ZMO1009 – SapC family protein, Zymomonas mobilis

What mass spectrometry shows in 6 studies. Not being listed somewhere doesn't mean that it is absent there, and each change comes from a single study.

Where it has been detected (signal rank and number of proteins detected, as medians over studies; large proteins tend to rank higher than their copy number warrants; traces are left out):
cultured cells [#370 of 1500 (6 studies, 210 to 490)]

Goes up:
extracellular fraction (culture supernatant) of Zymomonas mobilis ZM4 expressing Caulobacter crescentus glycosyl hydrolase GH3; sucrose-adapted growth vs glucose growth: 1.8-fold (n=3)
Zymomonas mobilis ZM4 cells grown in rich medium with glucose; aerobic vs anaerobic growth, rich medium, growth phase: 1.6-fold (n=3)
Zymomonas mobilis ZM4 cells grown in rich medium with glucose; aerobic vs anaerobic growth, rich medium, stationary phase: 1.6-fold (n=3)
Zymomonas mobilis ZM4 cells grown in minimal medium with glucose vs Zymomonas mobilis ZM4 cells grown in rich medium with glucose; minimal vs rich medium, anaerobic, growth phase: 1.7-fold (n=3)
anaerobic minimal-medium cultures of Zymomonas mobilis ZM4 grown on glucose; 6 h vs first sample during ammonium-limited shift to N2 fixation: 1.5-fold (n=3)

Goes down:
xylose-utilizing Zymomonas mobilis 2032 cells fermenting synthetic hydrolysate; lignocellulose-derived inhibitors vs none, mid-glucose phase: 1.7-fold (n=3)
xylose-utilizing Zymomonas mobilis 2032 cells fermenting synthetic hydrolysate; lignocellulose-derived inhibitors vs none, late-glucose phase: 1.5-fold (n=3)
xylose-utilizing Zymomonas mobilis 2032 cells fermenting synthetic hydrolysate; lignocellulose-derived inhibitors vs none, early-xylose phase: 1.7-fold (n=3)
xylose-utilizing Zymomonas mobilis 2032 cells fermenting synthetic hydrolysate; lignocellulose-derived inhibitors vs none, late-xylose phase: 1.8-fold (n=3)
Zymomonas mobilis ZM4 cultures grown anaerobically; 100% hydrolysate vs minimal medium: 1.9-fold (n=3)